Rattus norvegicus Rac2 – small monomeric GTPase [A0A8I6A1P8]

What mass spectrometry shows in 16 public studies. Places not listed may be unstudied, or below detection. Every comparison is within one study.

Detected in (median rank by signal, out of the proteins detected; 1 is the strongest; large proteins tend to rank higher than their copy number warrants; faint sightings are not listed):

blood | #63 of 1400 (1 study)
thymus | #210 of 3800 (1 study)
NR8383 cells | #370 of 6000 (1 study)
R28 cells | #550 of 4200 (1 study)
cerebral cortex | #1400 of 3900 (1 study)
colon | #1200 of 1800 (1 study)
PC12 cells | #1800 of 3600 (1 study)
skeletal muscle | #1900 of 3400 (1 study)
heart left ventricle | #2000 of 3300 (1 study)
lung | #3100 of 7600 (2 studies, 1100 to 5000)
submandibular gland | #2700 of 4700 (1 study)
neurointermediate lobe of pituitary | #4600 of 6800 (1 study)
spinal cord | #4800 of 7100 (1 study)

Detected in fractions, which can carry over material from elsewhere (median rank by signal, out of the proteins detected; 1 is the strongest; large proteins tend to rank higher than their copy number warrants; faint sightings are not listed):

spleen, extracellular matrix extract | #140 of 480 (1 study)

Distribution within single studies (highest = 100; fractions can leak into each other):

lung 100, skeletal muscle 66, kidney 13

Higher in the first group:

colonic epithelial cells isolated from male Wistar Munich rats | bile acid diet (1% w/w, 10 days) vs control diet | 1.4-fold (n=5)
left ventricular myocardium of adult male Sprague-Dawley rats | 4 h after 13.5 min ischemia-reperfusion vs early time point, without preconditioning | 1.9-fold (n=8)
hippocampus of young (1.5-month-old) male rats | NHE6 knockout vs wild type | 1.5-fold (n=7)
hippocampus of 8.5-month-old male rats | NHE6 knockout vs wild type | 2.2-fold (n=7)
lung tissue of rats | 6 h after oleic acid vs before treatment | 1.6-fold (n=3)

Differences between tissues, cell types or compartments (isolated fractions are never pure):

Rattus norvegicus | lung vs kidney | 7.2-fold higher (n=4)
Rattus norvegicus | leg muscle vs kidney | 5.1-fold higher (n=4)